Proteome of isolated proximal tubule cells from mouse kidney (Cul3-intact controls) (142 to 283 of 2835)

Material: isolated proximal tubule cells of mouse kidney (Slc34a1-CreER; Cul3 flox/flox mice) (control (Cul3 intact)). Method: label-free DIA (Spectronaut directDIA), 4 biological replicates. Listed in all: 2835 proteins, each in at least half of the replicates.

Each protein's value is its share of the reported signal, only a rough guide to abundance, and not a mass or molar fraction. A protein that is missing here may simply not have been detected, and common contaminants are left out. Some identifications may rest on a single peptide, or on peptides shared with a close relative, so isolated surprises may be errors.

gene_name	description	share (%)
Ndufb4	NADH dehydrogenase [ubiquinone] 1 beta subcomplex subunit 4	0.15
Immt	MICOS complex subunit Mic60	0.15
Agxt2	Alanine--glyoxylate aminotransferase 2, mitochondrial	0.15
Ndufb2	NADH dehydrogenase [ubiquinone] 1 beta subcomplex subunit 2, mitochondrial	0.15
Timm50	Mitochondrial import inner membrane translocase subunit TIM50	0.15
Mtco2	Cytochrome c oxidase subunit 2	0.15
Cdh16	Cadherin-16	0.14
Slc3a2	Amino acid transporter heavy chain SLC3A2	0.14
Dao	D-amino-acid oxidase	0.14
Gatd3	Glutamine amidotransferase-like class 1 domain-containing protein 3, mitochondrial	0.14
Susd2	Sushi domain-containing protein 2	0.14
Tufm	Elongation factor Tu, mitochondrial	0.14
Slc25a3	Solute carrier family 25 member 3	0.14
Scp2	Sterol carrier protein 2	0.13
Ces1f	Carboxylesterase 1F	0.13
Gm4952	Glycine N-acyltransferase-like protein	0.13
Fam151a	Protein FAM151A	0.13
Hadhb	Trifunctional enzyme subunit beta, mitochondrial	0.13
Gnb2	Guanine nucleotide-binding protein G(I)/G(S)/G(T) subunit beta-2	0.13
Enpep	Glutamyl aminopeptidase	0.13
Cycs	Cytochrome c, somatic	0.13
Ndufb5	NADH dehydrogenase [ubiquinone] 1 beta subcomplex subunit 5, mitochondrial	0.13
Tst	Thiosulfate sulfurtransferase	0.13
Chdh	Choline dehydrogenase, mitochondrial	0.13
Prdx3	Thioredoxin-dependent peroxide reductase, mitochondrial	0.13
Mpp1	55 kDa erythrocyte membrane protein	0.13
H1-2	Histone H1.2	0.13
Auh	Methylglutaconyl-CoA hydratase, mitochondrial	0.13
Hsd17b10	3-hydroxyacyl-CoA dehydrogenase type-2	0.12
Mtatp8	ATP synthase F(0) complex subunit 8	0.12
Aldoa	Fructose-bisphosphate aldolase A	0.12
Lamp2	Lysosome-associated membrane glycoprotein 2	0.12
Sardh	Sarcosine dehydrogenase, mitochondrial	0.12
Mdh1	Malate dehydrogenase, cytoplasmic	0.12
Ndufa2	NADH dehydrogenase [ubiquinone] 1 alpha subcomplex subunit 2	0.12
Gcdh	Glutaryl-CoA dehydrogenase, mitochondrial	0.11
Selenbp1	Methanethiol oxidase	0.11
Sucla2	Succinate--CoA ligase [ADP-forming] subunit beta, mitochondrial	0.11
Aass	Alpha-aminoadipic semialdehyde synthase, mitochondrial	0.11
Ndufab1	Acyl carrier protein, mitochondrial	0.11
Rab5c	Ras-related protein Rab-5C	0.11
Alpl	Alkaline phosphatase, tissue-nonspecific isozyme	0.11
Ndufa13	NADH dehydrogenase [ubiquinone] 1 alpha subcomplex subunit 13	0.11
Gsta2	Glutathione S-transferase A2	0.11
Atp5if1	ATPase inhibitor, mitochondrial	0.11
Nme2	Nucleoside diphosphate kinase B	0.11
Akr1a1	Aldo-keto reductase family 1 member A1	0.11
Ugt1a9	UDP-glucuronosyltransferase 1A9	0.11
Ndufa8	NADH dehydrogenase [ubiquinone] 1 alpha subcomplex subunit 8	0.11
Hspa8	Heat shock cognate 71 kDa protein	0.1
Ndufa5	NADH dehydrogenase [ubiquinone] 1 alpha subcomplex subunit 5	0.1
Aldh7a1	Alpha-aminoadipic semialdehyde dehydrogenase	0.1
Ndufs5	NADH dehydrogenase [ubiquinone] iron-sulfur protein 5	0.1
Nnt	NAD(P) transhydrogenase, mitochondrial	0.1
Acta2	Actin, aortic smooth muscle	0.1
Ugt2b37	UDP-glucuronosyltransferase	0.1
Slc25a10	Mitochondrial dicarboxylate carrier	0.1
Cyc1	Cytochrome c1, heme protein, mitochondrial	0.099
Dlat	Dihydrolipoyllysine-residue acetyltransferase component of pyruvate dehydrogenase complex, mitochondrial	0.099
Mmut	Methylmalonyl-CoA mutase, mitochondrial	0.098
Cyb5b	Cytochrome b5 type B	0.097
Ndufa9	NADH dehydrogenase [ubiquinone] 1 alpha subcomplex subunit 9, mitochondrial	0.097
Ndufs4	NADH dehydrogenase [ubiquinone] iron-sulfur protein 4, mitochondrial	0.097
Mep1a	Meprin A subunit alpha	0.097
Pdia3	Protein disulfide-isomerase A3	0.096
Ndufa6	NADH dehydrogenase [ubiquinone] 1 alpha subcomplex subunit 6	0.096
Eci3	Enoyl-CoA delta isomerase 3, peroxisomal	0.095
Grhpr	Glyoxylate reductase/hydroxypyruvate reductase	0.095
Folh1	Glutamate carboxypeptidase 2	0.095
Sptbn1	Spectrin beta chain, non-erythrocytic 1	0.094
Hspg2	Basement membrane-specific heparan sulfate proteoglycan core protein	0.093
Ndufb3	NADH dehydrogenase [ubiquinone] 1 beta subcomplex subunit 3	0.093
Bdh2	Dehydrogenase/reductase SDR family member 6	0.092
Acss1	Acetyl-coenzyme A synthetase 2-like, mitochondrial	0.092
Acaa1b	3-ketoacyl-CoA thiolase B, peroxisomal	0.092
Pecr	Peroxisomal trans-2-enoyl-CoA reductase	0.091
Lyplal1	Lysophospholipase-like protein 1	0.091
Myl6	Myosin light polypeptide 6	0.091
Cpt2	Carnitine O-palmitoyltransferase 2, mitochondrial	0.091
Ndufa12	NADH dehydrogenase [ubiquinone] 1 alpha subcomplex subunit 12	0.09
Hsd3b3	3 beta-hydroxysteroid dehydrogenase/Delta 5-->4-isomerase type 3	0.09
Hoga1	4-hydroxy-2-oxoglutarate aldolase, mitochondrial	0.089
Hmgcl	Hydroxymethylglutaryl-CoA lyase, mitochondrial	0.089
Calr	Calreticulin	0.089
S100g	Protein S100-G	0.089
Atp5mj	ATP synthase F(0) complex subunit j, mitochondrial	0.087
Calm1/Calm2/Calm3	Calmodulin-1	0.087
Acads	Short-chain specific acyl-CoA dehydrogenase, mitochondrial	0.087
Oat	Ornithine aminotransferase, mitochondrial	0.087
Ndufb1	NADH dehydrogenase [ubiquinone] 1 beta subcomplex subunit 1	0.086
Pcca	Propionyl-CoA carboxylase alpha chain, mitochondrial	0.086
Tpi1	Triosephosphate isomerase	0.085
Pmpcb	Mitochondrial-processing peptidase subunit beta	0.085
Cyb5r3	NADH-cytochrome b5 reductase 3	0.085
Atp6v1e1	V-type proton ATPase subunit E 1	0.085
Hsp90b1	Endoplasmin	0.084
Cbr4	3-oxoacyl-[acyl-carrier-protein] reductase	0.084
Ndufs8	NADH dehydrogenase [ubiquinone] iron-sulfur protein 8, mitochondrial	0.083
Rttn	Rotatin	0.083
Sod1	Superoxide dismutase [Cu-Zn]	0.082
Acox1	Peroxisomal acyl-coenzyme A oxidase 1	0.082
Dhrs4	Dehydrogenase/reductase SDR family member 4	0.082
Isoc2a	Isochorismatase domain-containing protein 2A	0.081
Rab7a	Ras-related protein Rab-7a	0.081
Tmem43	Transmembrane protein 43	0.081
Fahd2a	Oxaloacetate tautomerase Fahd2a, mitochondrial	0.08
Rab6a	Ras-related protein Rab-6A	0.08
Eno1	Alpha-enolase	0.08
Rab8a	Ras-related protein Rab-8A	0.079
Ldhd	Probable D-lactate dehydrogenase, mitochondrial	0.079
Bsg	Basigin	0.078
Aldh5a1	Succinate-semialdehyde dehydrogenase, mitochondrial	0.078
Mccc1	Methylcrotonoyl-CoA carboxylase subunit alpha, mitochondrial	0.077
Uqcr10	Cytochrome b-c1 complex subunit 9	0.076
Acad12	Acyl-Coenzyme A dehydrogenase family, member 12	0.076
Park7	Parkinson disease protein 7 homolog	0.075
Sfxn1	Sideroflexin-1	0.075
Macroh2a1	Core histone macro-H2A.1	0.075
Acad8	Isobutyryl-CoA dehydrogenase, mitochondrial	0.075
Akr7a2	Aflatoxin B1 aldehyde reductase member 2	0.074
Atp6v1a	V-type proton ATPase catalytic subunit A	0.074
Ces1d	Carboxylesterase 1D	0.074
Dmd	Dystrophin	0.073
Gng12	Guanine nucleotide-binding protein G(I)/G(S)/G(O) subunit gamma-12	0.073
Fundc2	FUN14 domain-containing protein 2	0.073
Ldhb	L-lactate dehydrogenase B chain	0.072
Myh9	Myosin-9	0.072
Ndufs6	NADH dehydrogenase [ubiquinone] iron-sulfur protein 6, mitochondrial	0.072
Trap1	Heat shock protein 75 kDa, mitochondrial	0.072
Slc25a13	Electrogenic aspartate/glutamate antiporter SLC25A13, mitochondrial	0.071
Prodh	Proline dehydrogenase 1, mitochondrial	0.071
Tubb4b	Tubulin beta-4B chain	0.071
Amacr	Alpha-methylacyl-CoA racemase	0.07
Fbp1	Fructose-1,6-bisphosphatase 1	0.07
Pdhb	Pyruvate dehydrogenase E1 component subunit beta, mitochondrial	0.069
Ndufb10	NADH dehydrogenase [ubiquinone] 1 beta subcomplex subunit 10	0.069
Mrpl12	Large ribosomal subunit protein bL12m	0.069
Abat	4-aminobutyrate aminotransferase, mitochondrial	0.069
Gm3776	Glutathione S-transferase	0.069
Ndufs7	NADH dehydrogenase [ubiquinone] iron-sulfur protein 7, mitochondrial	0.068
Gcsh	Glycine cleavage system H protein, mitochondrial	0.068
Lamc1	Laminin subunit gamma-1	0.068